# ZIC3 – Zinc finger protein ZIC 3 in Homo sapiens

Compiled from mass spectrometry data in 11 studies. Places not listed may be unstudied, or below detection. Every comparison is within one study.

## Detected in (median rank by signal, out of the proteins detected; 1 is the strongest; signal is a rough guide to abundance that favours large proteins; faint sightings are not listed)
* germinal vesicle oocytes | rank 2500 of 6000 (1 study)
* blastocyst | rank 2700 of 5800 (1 study)
* iPSC-derived cardiomyocytes | rank 4200 of 11000 (1 study)
* induced pluripotent stem cells | rank 3800 of 7900 (3 studies, 3600 to 5000)
* embryonic stem cells | rank 4000 of 6900 (1 study)

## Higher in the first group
* human induced pluripotent stem cells 201B7 vs human dermal fibroblasts HDF1388 in culture | iPSC 201B7 vs parental dermal fibroblasts | quantified only in iPSC (n=3)
* human Ff-I01 iPSCs differentiated into hepatocyte-like cells in 2D culture | day 7 of differentiation vs day 0 iPSCs | 3.3-fold (n=3)

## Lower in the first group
* 10-week cortical organoids differentiated from human induced pluripotent stem cells vs human induced pluripotent stem cells (UCLiOO017-A-1 line) | cortical organoids (IDMA medium) vs undifferentiated iPSCs | quantified only in iPSC (n=3)
* human HCT116 cells with auxin-inducible degron-tagged UPF1 | auxin-induced UPF1 depletion (15 h) vs DMSO | 1.5-fold (n=5)
* human HCT116 cells with auxin-inducible degron-tagged UPF1 | auxin-induced UPF1 depletion (18 h) vs DMSO | 1.6-fold (n=5)
* human HCT116 cells with auxin-inducible degron-tagged UPF1 | auxin-induced UPF1 depletion (24 h) vs DMSO | 1.6-fold (n=4)
* human induced pluripotent stem cells differentiated into keratinocytes in culture | day 17 of differentiation vs day 0 | quantified only in Day 0 (n=5)
* human KOLF2.1J iPSCs differentiated into neurons in culture | day 3 of neuronal differentiation vs undifferentiated iPSCs | quantified only in day 0 (n=5)

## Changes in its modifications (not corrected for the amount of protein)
* S204 phosphorylation (O60481): human pluripotent stem cells differentiating into cerebral organoids | 4 days vs 0 min of differentiation | 4.5-fold lower (n=4)
* S204 phosphorylation (O60481): human pluripotent stem cells differentiating into cerebral organoids | 8 days vs 0 min of differentiation | 3.2-fold lower (n=4)